## phhC Aromatic-amino-acid aminotransferase, Pseudomonas aeruginosa

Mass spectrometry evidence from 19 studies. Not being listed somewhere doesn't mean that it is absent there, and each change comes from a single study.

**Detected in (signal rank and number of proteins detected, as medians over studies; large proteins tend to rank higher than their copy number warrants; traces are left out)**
• pellicle biofilm [rank 12 of 1800 (1 study)]
• cultured cells [rank 230 of 2700 (14 studies, middle half 120 to 340)]
• cultured cells (Pseudomonas aeruginosa with Pseudomonas phage phiKZ) [rank 560 of 3000 (2 studies, 360 to 770)]
• cultured cells (Pseudomonas aeruginosa with Pseudomonas phage WCHPA-P1) [rank 860 of 3400 (1 study)]

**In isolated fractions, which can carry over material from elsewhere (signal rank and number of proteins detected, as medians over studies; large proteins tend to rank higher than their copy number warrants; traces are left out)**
• cultured cells, cell surface [rank 160 of 930 (1 study)]
• cultured cells, membranes [rank 350 of 3600 (1 study)]
• cultured cells, soluble fraction [rank 450 of 2200 (1 study)]

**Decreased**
• carbenicillin (4 h) vs untreated 4 h control [Pseudomonas aeruginosa clinical isolate LESB58 grown in cation-adjusted Mueller-Hinton broth]: 2-fold (n=4)
• nutrient-replete growth vs 48 h nitrogen starvation [Pseudomonas aeruginosa UCBPP-PA14 cells in MOPS minimal medium]: 3.8-fold (n=4)